Title: Homo sapiens COL5A2 – Collagen alpha-2(V) chain [P05997] (entries 1 to 235 of 470)

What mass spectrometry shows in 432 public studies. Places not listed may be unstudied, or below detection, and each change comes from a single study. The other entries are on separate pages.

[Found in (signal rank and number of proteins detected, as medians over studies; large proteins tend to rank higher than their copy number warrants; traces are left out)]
- meninges: #46 of 3100 (1 study)
- tooth dentine: #9 of 120 (1 study)
- vertebral bone: #24 of 360 (1 study)
- fibroblastic foci: #67 of 2700 (1 study)
- breast lobules: #39 of 900 (1 study)
- lens capsule: #40 of 680 (2 studies, 20 to 60)
- bile duct: #55 of 880 (1 study)
- carotid atherosclerotic plaque: #130 of 4400 (1 study)
- lymph: #42 of 250 (1 study)
- 3D bone model: #160 of 3300 (1 study)
- metastatic pancreatic ductal adenocarcinoma tumor: #230 of 7000 (1 study)
- NP/inner annulus fibrosus: #92 of 990 (1 study)
- amnion: #140 of 2100 (1 study)
- cytotrophoblast progenitor cells: #160 of 2900 (1 study)
- inner annulus fibrosus: #99 of 970 (1 study)
- nucleus pulposus: #92 of 830 (1 study)
- bone marrow-derived mesenchymal stromal cells: #92 of 650 (1 study)
- transplanted colon organoids: #260 of 4700 (1 study)
- dermis: #180 of 1800 (2 studies, 62 to 300)
- outer annulus fibrosus: #180 of 1500 (1 study)
- mesangial cells: #390 of 6800 (1 study)
- pancreatic tumor stroma: #210 of 1900 (1 study)
- left ventricle myocardium: #260 of 2800 (1 study)
- lentoid bodies: #460 of 8700 (1 study)
- breast: #320 of 3500 (4 studies, 32 to 650)
- amniotic fluid: #250 of 1700 (2 studies, 190 to 310)
- chorionic villus: #160 of 680 (1 study)
- midbrain organoids: #500 of 6300 (1 study)
- vertebral bone marrow: #180 of 760 (1 study)
- subcutaneous adipose tissue: #410 of 3900 (3 studies, 230 to 1100)
- fibroblasts (Homo sapiens with Murine respirovirus): #600 of 7300 (1 study)
- cardiac organoids: #530 of 5200 (2 studies, 91 to 960)
- thyroid gland: #480 of 4100 (2 studies, 370 to 580)
- choroid plexus organoids: #600 of 6300 (1 study)
- dentin: #82 of 120 (1 study)
- skull: #520 of 4200 (2 studies, 430 to 620)
- epithelium overlying fibroblastic foci: #410 of 2500 (1 study)
- high-grade glioma: #560 of 4600 (1 study)
- skin: #440 of 2700 (10 studies, middle half 310 to 920)
- aortic smooth muscle cells: #610 of 5300 (1 study)
- alveoli: #320 of 1400 (1 study)
- synovial membrane: #740 of 7000 (1 study)
- SaOS-2 cells: #810 of 7000 (1 study)
- lung fibroblasts on scaffold: #190 of 390 (1 study)
- small airway: #510 of 2600 (1 study)
- mammary gland: #310 of 950 (1 study)
- alveolar type 2 epithelial cells: #550 of 2600 (1 study)
- articular cartilage: #690 of 3800 (2 studies, 27 to 1400)
- bone marrow mesenchymal stromal cells: #790 of 4800 (2 studies, 690 to 900)
- ovarian carcinoma: #770 of 4400 (1 study)
- pancreatic tumor: #840 of 5100 (4 studies, 440 to 1100)
- colon goblet cells: #960 of 6800 (1 study)
- intracranial artery: #240 of 420 (1 study)
- liver metastasis: #1000 of 7000 (1 study)
- head and neck squamous cell carcinoma tumor: #1200 of 9200 (1 study)
- uterosacral ligament: #370 of 870 (1 study)
- osteoblasts: #1100 of 7100 (1 study)
- oral squamous cell carcinoma: #850 of 4600 (1 study)
- iPSC-derived endothelial cells: #1000 of 6700 (1 study)
- melanoma: #1100 of 7300 (1 study)
- skeletal muscle: #680 of 2700 (5 studies, 220 to 2200)
- hepatic stellate cells: #1100 of 6400 (1 study)
- kidney organoids: #850 of 3800 (2 studies, 610 to 1100)
- cancer cell lines: #1200 of 7300 (1 study)
- nasal mucosa: #880 of 4000 (1 study)
- mesenchymal stem cells: #990 of 4800 (4 studies, 540 to 1200)
- kidney tubular epithelial cells: #1400 of 9200 (1 study)
- bone marrow stromal stem cells: #900 of 3700 (1 study)
- osteosarcoma cells: #1200 of 7100 (1 study)
- placental villi: #840 of 3200 (1 study)
- tonsil: #1100 of 5000 (1 study)
- intrahepatic cholangiocarcinoma cell lines: #770 of 2700 (1 study)
- colorectal tumor: #1400 of 8000 (2 studies, 1100 to 1600)
- urine: #730 of 2200 (3 studies, 500 to 950)
- iPSC-derived astrocytes (Homo sapiens with JC polyomavirus): #1300 of 7600 (1 study)
- epiretinal membrane: #540 of 1200 (1 study)
- fibroblasts: #1300 of 6800 (5 studies, 610 to 2400)
- HFFF2 cells: #1300 of 6700 (1 study)
- RH36 cells: #1000 of 4300 (1 study)
- mitral valve: #450 of 780 (1 study)
- coronary artery smooth muscle cells: #980 of 3600 (2 studies, 940 to 1000)
- drain fluid: #560 of 1100 (1 study)
- tumor: #1300 of 6200 (1 study)
- thoracic aorta: #1400 of 6800 (1 study)
- glioblastoma cells: #1400 of 7200 (3 studies, 1400 to 4600)
- skull bone marrow: #1100 of 4300 (1 study)
- muscle-tendon tissue: #950 of 3000 (1 study)
- pancreatic stroma: #780 of 2000 (1 study)
- wound fluid: #490 of 750 (1 study)
- valve interstitial cells: #1600 of 7600 (1 study)
- bone marrow mesenchymal stem cells: #1400 of 5500 (2 studies, 1200 to 1500)
- breast tumor: #1000 of 3100 (6 studies, 550 to 2600)
- olfactory neuroepithelial cells: #1000 of 2900 (1 study)
- pleura: #1400 of 5500 (1 study)
- temporal artery: #1200 of 4200 (1 study)
- urinary bladder: #1300 of 4600 (1 study)
- HFFF-TERT fibroblasts (Homo sapiens with human cytomegalovirus): #1600 of 7300 (1 study)
- bone marrow mesenchymal progenitor cells: #1100 of 3500 (1 study)
- 1BR3-hTERT cells: #1600 of 7400 (1 study)
- foreskin fibroblasts: #1400 of 4900 (2 studies, 1100 to 1700)
- OV231 cells: #1700 of 7200 (1 study)
- ovarian tumor: #1700 of 7300 (3 studies, 1400 to 4800)
- MRC-5 cells: #1200 of 3600 (2 studies, 720 to 1600)
- thyroid: #880 of 1900 (1 study)
- SGBS preadipocytes: #1000 of 2600 (1 study)
- cholangiocytes: #1700 of 7500 (1 study)
- spleen: #1200 of 3200 (1 study)
- skin fibroblasts: #1300 of 4300 (6 studies, 760 to 2000)
- NCH82 cells: #1100 of 2600 (1 study)
- adipose-derived stem cells: #1200 of 3100 (1 study)
- exocrine pancreas: #1700 of 6700 (1 study)
- dermal fibroblasts: #1500 of 4900 (8 studies, middle half 1200 to 1900)
- placental villi (Homo sapiens with Zika virus): #1200 of 3200 (1 study)
- interventricular septum: #1600 of 5400 (1 study)
- giant cell tumor of bone cells: #1800 of 7000 (1 study)
- visceral adipose tissue: #1100 of 2400 (2 studies, 700 to 1400)
- 1321N1 cells: #2300 of 11000 (1 study)
- cardiac fibroblasts: #1300 of 3200 (2 studies, 1000 to 1500)
- MRC-5 cells (Homo sapiens with Simian adenovirus Y25 with Severe acute respiratory syndrome coronavirus 2): #1700 of 5900 (1 study)
- kidney: #1300 of 3300 (2 studies, 1100 to 1500)
- C-28/I2 cells: #1400 of 3800 (1 study)
- astrocytes: #1800 of 5600 (1 study)
- RD cells (Homo sapiens with Enterovirus A71): #1200 of 2600 (1 study)
- hTERT-BJ-5ta fibroblasts: #1100 of 2300 (1 study)
- astrocytes (Homo sapiens with Severe acute respiratory syndrome coronavirus 2): #1800 of 5600 (1 study)
- DKFZ-BT66 cells: #1800 of 5700 (1 study)
- astrocytes (Homo sapiens with Human immunodeficiency virus 1 with Severe acute respiratory syndrome coronavirus 2): #1800 of 5600 (1 study)
- myoblasts (Homo sapiens with Zika virus): #1400 of 3300 (1 study)
- trigeminal ganglion: #1200 of 2300 (1 study)
- skeletal muscle myotubes: #1400 of 3300 (1 study)
- HLE-B3 cells: #1700 of 4600 (1 study)
- myoblasts: #1500 of 3400 (1 study)
- Hs 578T cells: #1900 of 5600 (2 studies, 1500 to 2300)
- NCI-H292 cells: #2000 of 6000 (1 study)
- pancreatic β-like cell spheroids: #1300 of 2400 (1 study)
- pancreatic tumor epithelium: #1500 of 3200 (1 study)
- skeletal muscle fibers: #1300 of 2400 (1 study)
- iPSC-derived astrocytes: #2100 of 6800 (4 studies, 1600 to 2700)
- exocrine pancreas parenchyma: #1300 of 2500 (1 study)
- iPSC-derived cardioids: #1800 of 4600 (1 study)
- myotubes: #1600 of 3700 (2 studies, 1300 to 1800)
- trophectoderm stem cells: #1500 of 3000 (1 study)
- lung adenocarcinoma cells: #2300 of 7100 (2 studies, 1600 to 3000)
- iPSC-derived myoblasts: #2000 of 5700 (1 study)
- tumor interstitial fluid: #1300 of 2200 (1 study)
- cerebral organoids: #1900 of 4700 (4 studies, 1300 to 3500)
- BJ-5ta cells: #2200 of 6400 (1 study)
- colon: #1900 of 4800 (3 studies, 300 to 2200)
- honeycomb cyst airway: #1600 of 3500 (1 study)
- dental pulp stem cells: #1800 of 4400 (1 study)
- KGN cells: #1800 of 4100 (3 studies, 1500 to 3400)
- BT-549 cells: #2200 of 5900 (4 studies, 1100 to 4800)
- H460 cells: #1600 of 3000 (1 study)
- HFE145 cells: #1400 of 2400 (1 study)
- olfactory mucosa: #1700 of 3300 (1 study)
- left ventricle: #2300 of 6200 (3 studies, 1200 to 4100)
- RD cells: #2600 of 7700 (2 studies, 1100 to 4000)
- LPS141 cells: #2400 of 6600 (1 study)
- fibroblasts (Homo sapiens with Human betaherpesvirus 5): #2500 of 6900 (1 study)
- cancer-associated fibroblasts: #2500 of 6700 (2 studies, 1400 to 3500)
- lung tumor: #2300 of 5700 (4 studies, 810 to 2500)
- pancreatic islets: #2300 of 5800 (2 studies, 1700 to 3000)
- cardiac microtissue: #1800 of 3300 (1 study)
- pancreatic neuroendocrine neoplasm: #2600 of 7000 (1 study)
- melanoma tumor: #1600 of 2700 (1 study)
- stem cell-derived islets: #2100 of 4700 (1 study)
- medulloblastoma: #2700 of 7200 (1 study)
- cartilage chondrocytes: #1700 of 3100 (1 study)
- DKFZ-BT40 cells: #2400 of 5600 (1 study)
- teratoma: #1900 of 3400 (1 study)
- lung: #2000 of 3900 (6 studies, 370 to 4200)
- anterior lens capsule: #2400 of 5500 (1 study)
- sonicate fluid: #1700 of 2700 (1 study)
- embryoid bodies: #2800 of 7200 (1 study)
- aortic valve: #2000 of 3800 (1 study)
- OECM-1 cells: #2700 of 6700 (1 study)
- blood outgrowth endothelial cells: #3000 of 8300 (1 study)
- NCI-H1650 cells: #1900 of 3300 (1 study)
- PANC-1 cells: #2900 of 7800 (3 studies, 2900 to 5000)
- MO3.13 cells: #1900 of 3200 (1 study)
- liver: #2600 of 6100 (3 studies, 2000 to 3700)
- kidney tubulointerstitium: #2800 of 6800 (1 study)
- synovial fibroblasts: #2200 of 4100 (2 studies, 660 to 3700)
- liver endothelial cells: #3100 of 8400 (1 study)
- HUVEC: #2800 of 6500 (5 studies, 2000 to 4500)
- Huh7 xenograft tumor (Homo sapiens with Mus musculus): #2300 of 4400 (1 study)
- ARPE-19 cells: #3200 of 8300 (1 study)
- articular chondrocytes: #3000 of 7200 (1 study)
- occipital artery: #2500 of 4200 (1 study)
- HFF-1 cells (Homo sapiens with Human betaherpesvirus 5): #2700 of 5100 (1 study)
- Huh7 cells (Homo sapiens with SARS coronavirus): #3100 of 6500 (1 study)
- HFFF-TERT fibroblasts (Homo sapiens with Human betaherpesvirus 5): #3300 of 7000 (2 studies, 1900 to 4700)
- lung endothelial cells: #3700 of 8500 (1 study)
- Huh7 cells: #3500 of 7900 (6 studies, 2200 to 3900)
- Huh7 cells (Homo sapiens with Severe acute respiratory syndrome coronavirus 2): #3500 of 7600 (1 study)
- H4 cells: #2900 of 5100 (1 study)
- SCC13 cells: #2700 of 4400 (1 study)
- iPSC-derived podocytes: #2400 of 3400 (1 study)
- HPNE cells: #2900 of 4900 (1 study)
- U251 cells: #3100 of 5400 (1 study)
- endothelial colony forming cells: #3800 of 8300 (1 study)
- A2780 cells: #3600 of 7300 (3 studies, 1100 to 4300)
- craniopharyngioma: #2500 of 3600 (1 study)
- iPSC-derived cardiac cells: #3500 of 6800 (1 study)
- OV81.2 cells: #3600 of 7200 (1 study)
- meibomian gland carcinoma cells: #2600 of 3800 (1 study)
- MIA PaCa-2 cells: #3300 of 6100 (7 studies, 1200 to 4700)
- TIG-3 cells: #3500 of 6700 (1 study)
- aortic endothelial cells: #4000 of 8600 (1 study)
- SNU-387 cells: #3400 of 6300 (2 studies, 2400 to 4500)
- pancreatic cancer cells: #2700 of 4000 (1 study)
- cultured adipocytes: #3400 of 6000 (1 study)
- iPSC-derived cardiomyocytes: #3600 of 6500 (3 studies, 1600 to 6300)
- IMR-90 cells: #3900 of 7500 (1 study)
- neural stem cells: #4100 of 8400 (2 studies, 3400 to 4800)
- umbilical vein endothelial cells: #3400 of 5600 (2 studies, 3300 to 3400)
- HFF-1 cells: #3900 of 7200 (2 studies, 1600 to 6100)
- Caco-2 cells: #3600 of 6300 (2 studies, 3300 to 3900)
- cardiac endothelial cells: #4300 of 8400 (1 study)
- iPSC-derived macrophages: #4500 of 9100 (1 study)
- K029A cells: #3700 of 6300 (1 study)
- glioma stem cells: #4400 of 8500 (2 studies, 3100 to 5600)
- kidney endothelial cells: #4400 of 8500 (1 study)
- brain endothelial cells: #4500 of 8500 (1 study)
- liver sinusoidal endothelial cells: #4100 of 6800 (1 study)
- pericytes (Homo sapiens with Severe acute respiratory syndrome coronavirus 2): #4000 of 6500 (1 study)
- MD55A3 cells: #4400 of 7700 (1 study)
- A549 cells: #4300 of 7500 (6 studies, 2800 to 4900)
- pericytes (Homo sapiens with Human immunodeficiency virus 1 with Severe acute respiratory syndrome coronavirus 2): #4200 of 6500 (1 study)
- Caco-2 cells (Homo sapiens with Severe acute respiratory syndrome coronavirus 2): #4500 of 7400 (1 study)
- HFFF2 cells (Homo sapiens with Human betaherpesvirus 5): #4300 of 6800 (1 study)
- Huh7 cells (Homo sapiens with MERS coronavirus): #4300 of 6900 (1 study)
- LX-2 cells: #4500 of 7300 (2 studies, 4300 to 4700)
- liver spheroids: #4100 of 5900 (1 study)
- DAOY cells: #4600 of 7000 (1 study)